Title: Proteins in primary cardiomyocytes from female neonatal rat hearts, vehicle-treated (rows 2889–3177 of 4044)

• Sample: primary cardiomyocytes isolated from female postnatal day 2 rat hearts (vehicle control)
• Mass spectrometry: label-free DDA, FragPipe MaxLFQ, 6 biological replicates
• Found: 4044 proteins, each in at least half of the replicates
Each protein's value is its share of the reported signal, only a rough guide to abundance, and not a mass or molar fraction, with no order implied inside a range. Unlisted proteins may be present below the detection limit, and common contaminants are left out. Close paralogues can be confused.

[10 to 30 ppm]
• Aamp (Angio-associated migratory cell protein)
• Aasdhppt (L-aminoadipate-semialdehyde dehydrogenase-phosphopantetheinyl transferase)
• Abcd3 (ATP-binding cassette, sub-family D (ALD), member 3, isoform CRA_a)
• Acadsb (Short/branched chain specific acyl-CoA dehydrogenase, mitochondrial)
• Acox1 (Acyl-coenzyme A oxidase)
• Acsl3 (long-chain-fatty-acid--CoA ligase)
• Ado (RCG60860)
• Adpgk (ADP-dependent glucokinase)
• Ahcyl1 (S-adenosylhomocysteine hydrolase-like protein 1)
• Akap8l (A kinase (PRKA) anchor protein 8-like)
• Akap9 (RCG41048, isoform CRA_a)
• Ap1s1 (AP complex subunit sigma)
• Ap3d1 (AP-3 complex subunit delta-1)
• Araf (non-specific serine/threonine protein kinase)
• Arln (RCG28701, isoform CRA_a)
• Asf1a (ASF1 anti-silencing function 1 homolog A (S. cerevisiae) (Predicted), isoform CRA_a)
• Asl (Argininosuccinate lyase)
• Ate1 (Arginyl-tRNA--protein transferase 1)
• Atp6ap1 (V-type proton ATPase subunit S1)
• Bacc1 (BPTF-associated chromatin complex component 1)
• Bckdhb (2-oxoisovalerate dehydrogenase subunit beta, mitochondrial)
• Bckdk (Protein-serine/threonine kinase)
• Bet1 (BET1 homolog)
• Bet1l (BET1-like protein)
• Bles03 (UPF0696 protein C11orf68 homolog)
• Bloc1s2 (RCG57614, isoform CRA_a)
• Bloc1s4 (Cappuccino homolog (Mouse))
• Bop1 (Ribosome biogenesis protein BOP1)
• Bri3bp (Bri3 binding protein)
• Bud31 (Protein BUD31 homolog)
• C8h11orf54 (Similar to RIKEN cDNA 4931406C07, isoform CRA_b)
• Ccdc102a (Coiled-coil domain-containing protein 102A)
• Ccdc25 (Coiled-coil domain-containing protein 25)
• Ccdc43 (Coiled-coil domain-containing protein 43)
• Cdh17 (Cadherin-17)
• Cdk1 (Cell division cycle 2 homolog A (S. pombe))
• Cds2 (Phosphatidate cytidylyltransferase)
• Cers2 (Longevity assurance homolog 2 (S. cerevisiae))
• Cib1 (Calcium and integrin-binding protein 1)
• Clpb (Mitochondrial disaggregase)
• Clybl (Citrate lyase beta like)
• Cnot7 (poly(A)-specific ribonuclease)
• Cnot9 (CCR4-NOT transcription complex subunit 9)
• Cnp (2',3'-cyclic-nucleotide 3'-phosphodiesterase)
• Cog2 (Conserved oligomeric Golgi complex subunit 2)
• Commd8 (COMM domain containing 8)
• Coro1a (Coronin)
• Coro6 (Coronin)
• Crry (Complement component receptor 1-like protein)
• Csf1 (Macrophage colony-stimulating factor 1)
• Ctif (CBP80/20-dependent translation initiation factor)
• Cul4a (Cullin-4A)
• Cx3cl1 (Chemokine (C-X3-C motif) ligand 1)
• Cyp51 (Lanosterol 14-alpha demethylase)
• Cyria (Uncharacterized protein RGD1305961_predicted)
• Dctn6 (Dynactin subunit 6)
• Ddx23 (Probable ATP-dependent RNA helicase DDX23)
• Ddx3x (RNA helicase)
• Dera (Deoxyribose-phosphate aldolase)
• Dnajc1 (DnaJ homolog subfamily C member 1)
• Dnmt1 (DNA (cytosine-5)-methyltransferase)
• Dnph1 (2'-deoxynucleoside 5'-phosphate N-hydrolase 1)
• Drg1 (Developmentally regulated GTP binding protein 1, isoform CRA_a)
• Dsc2 (Desmocollin 2)
• Efnb1 (Ephrin-B1)
• Eif1a (Eukaryotic translation initiation factor 4C)
• Eif2b3 (Translation initiation factor eIF2B subunit gamma)
• Eif2c2 (Protein argonaute-2)
• Elp1 (Elongator complex protein 1)
• Emb (Embigin)
• Enpp4 (Bis(5'-adenosyl)-triphosphatase ENPP4)
• Epha2 (Ephrin type-A receptor 2)
• Exoc4 (Exocyst complex component Sec8)
• Fbln2 (Fibulin-2)
• Fdft1 (Squalene synthase)
• Fdx2 (Ferredoxin-2, mitochondrial)
• Filip1 (RCG25966, isoform CRA_a)
• Fkbp15 (peptidylprolyl isomerase)
• Gab1 (Growth factor receptor bound protein 2-associated protein 1 (Predicted), isoform CRA_a)
• Gapvd1 (GTPase activating protein and VPS9 domains 1 (Predicted))
• Gatad2a (GATA zinc finger domain containing 2A)
• Gcc1 (GRIP and coiled-coil domain-containing protein 1)
• Gcc2 (GRIP and coiled-coil domain-containing protein 2)
• Gcdh (Glutaryl-CoA dehydrogenase, mitochondrial)
• Glmp (Glycosylated lysosomal membrane protein)
• Gnai3 (Guanine nucleotide binding protein, alpha inhibiting 3, isoform CRA_a)
• Golga7 (Golgin subfamily A member 7)
• Gorasp1 (Gorasp1 protein)
• Gsr (glutathione-disulfide reductase)
• Gstt2 (Glutathione S-transferase theta-2)
• Gstz1 (Maleylacetoacetate isomerase)
• Gtf2a1 (General transcription factor 2a, 1)
• Gtf2b (Transcription initiation factor IIB)
• H2ac21 (Histone H2A)
• Hars2_predicted (D-aminoacyl-tRNA deacylase)
• Hccs_predicted (Holocytochrome c-type synthase)
• Hddc3 (Guanosine-3',5'-bis(diphosphate) 3'-pyrophosphohydrolase MESH1)
• Hk3 (Hexokinase-3)
• Hsbp1 (Heat shock factor-binding protein 1)
• Hspa14 (Heat shock 70 kDa protein 14)
• Igf1r (Insulin-like growth factor 1 receptor)
• Itgb3 (Integrin beta)
• Kif1c (RCG33069, isoform CRA_b)
• Lancl1 (Glutathione S-transferase LANCL1)
• Lnpk (Endoplasmic reticulum junction formation protein lunapark)
• LOC304551 (Similar to Myosin-18B (Myosin XVIIIb))
• LOC361100 (DNA topoisomerase 2)
• LOC619558 (Uncharacterized protein LOC619558)
• Lpcat3 (Lysophospholipid acyltransferase 5)
• Maged2 (Melanoma-associated antigen D1)
• Map2k3 (mitogen-activated protein kinase kinase)
• Mbd3 (Methyl-CpG binding domain protein 3 (Predicted), isoform CRA_a)
• Mcc (Similar to Colorectal mutant cancer protein (MCC protein) (Predicted), isoform CRA_a)
• Mcm7 (DNA replication licensing factor MCM7)
• Mcrip2 (RCG32910, isoform CRA_b)
• Mgea5 (Meningioma expressed antigen 5 (Hyaluronidase), isoform CRA_a)
• Mical2 (F-actin monooxygenase)
• Mif4gd (MIF4G domain-containing protein)
• Mob2 (MOB kinase activator 2)
• Mri1 (Methylthioribose-1-phosphate isomerase)
• Mrpl24 (Large ribosomal subunit protein uL24m)
• Mrpl4 (Large ribosomal subunit protein uL4m)
• Mrpl44 (Large ribosomal subunit protein mL44)
• Mrpl45 (Large ribosomal subunit protein mL45)
• Mrpl52_predicted (Large ribosomal subunit protein mL52)
• Mrps12 (Small ribosomal subunit protein uS12m)
• Mrps14 (28S ribosomal protein S14, mitochondrial)
• Mrto4 (Ribosome assembly factor mrt4)
• Msrb2 (Peptide-methionine (R)-S-oxide reductase)
• Mtus2 (RCG42525)
• Naa25 (N-alpha-acetyltransferase 25, NatB auxiliary subunit)
• Ncbp1 (Nuclear cap-binding protein subunit 1)
• Ncbp2as2 (RCG63619)
• Ndel1 (Nuclear distribution protein nudE-like 1)
• Nek7 (Serine/threonine-protein kinase Nek7)
• Nek9 (Serine/threonine-protein kinase Nek9)
• Nelfe (Negative elongation factor E)
• Nfkb1 (Nuclear factor NF-kappa-B p105 subunit)
• Nosip (Nitric oxide synthase-interacting protein)
• Npuk68 (Zinc finger CCCH domain-containing protein 14)
• Nqo2 (Ribosyldihydronicotinamide dehydrogenase [quinone])
• Nrbp1 (Nuclear receptor-binding protein)
• Nsdhl (Sterol-4-alpha-carboxylate 3-dehydrogenase, decarboxylating)
• Nudcd1 (NudC domain-containing protein 1)
• Nudt3 (Nudix (Nucleotide diphosphate linked moiety X)-type motif 3)
• Nudt8 (RCG47285, isoform CRA_b)
• Nup155 (Nuclear pore complex protein Nup155)
• Nup205 (Nucleoporin 205kDa (Predicted))
• Nup88 (Nucleoporin 88, isoform CRA_a)
• Osgep (tRNA N6-adenosine threonylcarbamoyltransferase)
• P3h3 (procollagen-proline 3-dioxygenase)
• P4htm (Transmembrane prolyl 4-hydroxylase)
• Paip2 (Polyadenylate-binding protein-interacting protein 2)
• Pak1 (non-specific serine/threonine protein kinase)
• Pde2a (Phosphodiesterase)
• Pdpr (Pyruvate dehydrogenase phosphatase regulatory subunit, mitochondrial)
• Pds5a (Similar to KIAA0648 protein (Predicted))
• Pecr (Peroxisomal trans-2-enoyl-CoA reductase)
• Pet100 (RCG58941, isoform CRA_a)
• Pgm2 (Phosphoglucomutase 1 (Predicted))
• Pla2g7 (Platelet-activating factor acetylhydrolase)
• Pnpt1 (Polyribonucleotide nucleotidyltransferase 1, mitochondrial)
• Polr2d (DNA-directed RNA polymerase II subunit RPB4)
• Polr2j (Polymerase (RNA) II (DNA directed) polypeptide J (Predicted))
• Postn (Periostin)
• Ppat (Amidophosphoribosyltransferase)
• Ppp2r1b (Protein phosphatase 2 (Formerly 2A), regulatory subunit A (PR 65), beta isoform)
• Ppp4r1 (Serine/threonine-protein phosphatase 4 regulatory subunit 1)
• Ppt2 (Lysosomal thioesterase PPT2)
• Prcc (Papillary renal cell carcinoma (Translocation-associated) (Predicted))
• Prkaa2 (5'-AMP-activated protein kinase catalytic subunit alpha-2)
• Prpf31 (U4/U6 small nuclear ribonucleoprotein Prp31)
• Prpf4 (U4/U6 small nuclear ribonucleoprotein Prp4)
• Prpsap1 (Phosphoribosyl pyrophosphate synthetase-associated protein 1, isoform CRA_a)
• Prxl2b (Prostamide/prostaglandin F synthase)
• Psmb10 (Proteasome subunit beta)
• Psmf1 (Proteasome inhibitor PI31 subunit)
• Ptbp2 (Polypyrimidine tract-binding protein 2)
• Ptbp3 (Polypyrimidine tract-binding protein 3)
• Ptpmt1 (Phosphatidylglycerophosphatase and protein-tyrosine phosphatase 1)
• Ptprk (Receptor-type tyrosine-protein phosphatase kappa)
• Rab8b (small monomeric GTPase)
• Rabgap1 (Rab GTPase-activating protein 1)
• Rabggta (Geranylgeranyl transferase type-2 subunit alpha)
• Rbm6 (Similar to Rbm6 protein (Predicted))
• rCG_21100 (acetyl-CoA carboxylase)
• rCG_23653 (RCG23653)
• rCG_30718 (RCG30718)
• rCG_31162 (Ubiquitin conjugation factor E4)
• rCG_31897 (Protein KRI1 homolog)
• rCG_33781 (RCG33781, isoform CRA_a)
• rCG_35584 (Tubulin-specific chaperone D)
• rCG_39045 (Cytosolic iron-sulfur assembly component 2B)
• rCG_39117 (NEDD8-activating enzyme E1 regulatory subunit)
• rCG_42435 (RCG42435)
• rCG_42803 (Forkhead box protein K1)
• rCG_44275 (RCG44275)
• rCG_44430 (methylcrotonoyl-CoA carboxylase)
• rCG_44606 (Creatine kinase S-type, mitochondrial)
• rCG_48104 (Endoplasmic reticulum metallopeptidase 1)
• rCG_48381 (Nuclear RNA export factor 1)
• rCG_51824 (Ubiquitin carboxyl-terminal hydrolase)
• rCG_52720 (RCG52720)
• rCG_54333 (RCG54333)
• rCG_56084 (Small ribosomal subunit protein mS39)
• rCG_59198 (RCG59198)
• rCG_61232 (RCG61232)
• rCG_65864 (RCG65864)
• Relch (RAB11-binding protein RELCH)
• Retsat (All-trans-retinol 13,14-reductase)
• RGD1305387 (Hydroxysteroid dehydrogenase-like protein 2)
• RGD1311484 (FAM234A/B beta-propeller domain-containing protein)
• RGD1566054_predicted (Similar to Ttc15 protein (Predicted))
• Ric8a (Synembryn)
• Ripx (Rap2 interacting protein x, isoform CRA_d)
• Rnf25 (E3 ubiquitin-protein ligase RNF25)
• Rpf2 (Ribosome production factor 2 homolog)
• Rraga (Ras-related GTP-binding protein)
• Sart3 (Squamous cell carcinoma antigen recognized by T-cells 3)
• Scaf11 (RCG50794, isoform CRA_a)
• Scfd1 (Sec1 family domain-containing protein 1)
• Scrn3 (Secernin 3, isoform CRA_a)
• Scyl1 (N-terminal kinase-like protein)
• Serhl2 (Similar to serine hydolase like protein, isoforms Serhl-2 (Predicted))
• Setd3 (Actin-histidine N-methyltransferase)
• Sfrp1 (Secreted frizzled-related protein 1)
• Sh3kbp1 (SH3 domain-containing kinase-binding protein 1)
• Shisa4 (Transmembrane protein 58 (Predicted))
• Sike1 (Suppressor of IKBKE 1)
• Sirpa (Tyrosine-protein phosphatase non-receptor type substrate 1)
• Slc25a10 (Mitochondrial dicarboxylate carrier)
• Smap1 (RCG43639, isoform CRA_b)
• Smarca4 (SWI/SNF related, matrix associated, actin dependent regulator of chromatin, subfamily a, member 4, isoform CRA_a)
• Smarcb1 (SWI/SNF-related matrix-associated actin-dependent regulator of chromatin subfamily B member 1)
• Smim8 (Small integral membrane protein 8)
• Smpdl3a (Acid sphingomyelinase-like phosphodiesterase)
• Smu1 (WD40 repeat-containing protein SMU1)
• Smyd5 (Protein-lysine N-trimethyltransferase SMYD5)
• Snrnp40 (U5 small nuclear ribonucleoprotein 40 kDa protein)
• Snx17 (Sorting nexin-17)
• Snx7 (RCG28719)
• Specc1 (RCG33904)
• Srek1 (Splicing regulatory glutamine/lysine-rich protein 1)
• St3gal4 (CMP-N-acetylneuraminate-beta-galactosamide-alpha-2,3-sialyltransferase 4)
• Stx5 (Syntaxin-5)
• Stxbp3 (Syntaxin binding protein 3, isoform CRA_a)
• Surf1 (SURF1-like protein)
• Synrg (Synergin gamma)
• Taf10 (Transcription initiation factor TFIID subunit 10)
• Tango2 (Similar to Ser/Thr-rich protein T10 in DGCR region (Predicted), isoform CRA_c)
• Tatdn3 (RCG20352)
• Tbcel (Tubulin-specific chaperone cofactor E-like protein)
• Tep1 (Telomerase protein component 1)
• Thtpa (Thiamine-triphosphatase)
• Timm29 (Uncharacterized protein RGD1309188_predicted)
• Timp1 (Metalloproteinase inhibitor 1)
• Tjap1 (Tight junction associated protein 1 (Predicted), isoform CRA_a)
• Tmem119 (RCG21543)
• Tmem214 (Uncharacterized protein RGD1311324)
• Tmtc3 (Protein O-mannosyl-transferase TMTC3)
• Tmx2 (Thioredoxin-related transmembrane protein 2)
• Tnip1 (TNFAIP3-interacting protein 1)
• Tox4 (TOX high mobility group box family member 4)
• Tpgs1 (RCG29268)
• Trpv2 (Transient receptor potential cation channel, subfamily V, member 2, isoform CRA_a)
• Tspan18 (Tetraspanin)
• Tssc4 (U5 small nuclear ribonucleoprotein TSSC4)
• Txnrd2 (thioredoxin-disulfide reductase)
• Uaca (Uveal autoantigen with coiled-coil domains and ankyrin repeats)
• Ube2f (E2 NEDD8-conjugating enzyme)
• Ube2o ((E3-independent) E2 ubiquitin-conjugating enzyme)
• Ubr7 (Putative E3 ubiquitin-protein ligase UBR7)
• Unc119b (Similar to Unc-119 protein homolog (Retinal protein 4) (RRG4) (Predicted), isoform CRA_a)
• Usp13 (Ubiquitin carboxyl-terminal hydrolase)
• Vac14 (Protein VAC14 homolog)
• Vcpip1 (Deubiquitinating protein VCPIP1)
• Vma21 (Similar to 2610030H06Rik protein (Predicted), isoform CRA_b)
• Vps37b (Vacuolar protein sorting 37B (Yeast) (Predicted), isoform CRA_b)
• Washc3 (WASH complex subunit 3)
• Wasl (Actin nucleation-promoting factor WASL)
• Wdr77 (Methylosome protein WDR77)
• Wtap (Pre-mRNA-splicing regulator WTAP)
• Yif1a (Protein YIF1)
• Yipf5 (Protein YIPF)
• Zfand2b (Zinc finger, AN1 type domain 2B, isoform CRA_b)
• Zfp281 (Zinc finger protein 281)
• Zfp593 (Zinc finger protein 593)
• Zmpste24 (CAAX prenyl protease)
• Zw10 (Centromere/kinetochore protein zw10 homolog)